Title: Cblif Cobalamin binding intrinsic factor in Mus musculus

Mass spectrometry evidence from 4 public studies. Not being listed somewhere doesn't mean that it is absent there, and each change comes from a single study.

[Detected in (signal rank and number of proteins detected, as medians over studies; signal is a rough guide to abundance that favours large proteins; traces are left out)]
stomach [rank 470 of 7700 (3 studies, 330 to 910)]
gastric epithelial cells [rank 930 of 4400 (1 study)]

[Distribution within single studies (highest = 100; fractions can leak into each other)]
stomach 100

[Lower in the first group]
kidney of C57BL/6J mice | 4 weeks vs 1 week of age | 1.5-fold (n=10)